Oryza sativa P0556B08.19-2 (VWFA domain-containing protein)

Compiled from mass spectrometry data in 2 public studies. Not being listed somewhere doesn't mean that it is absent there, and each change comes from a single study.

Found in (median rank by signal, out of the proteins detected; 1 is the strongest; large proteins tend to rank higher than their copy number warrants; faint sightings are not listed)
• seed | rank 2000 of 6000 (1 study)
• leaf | rank 4300 of 7700 (2 studies, 4200 to 4400)

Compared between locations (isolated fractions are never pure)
• seed vs leaf [Oryza sativa]: 2.7× higher (n=3)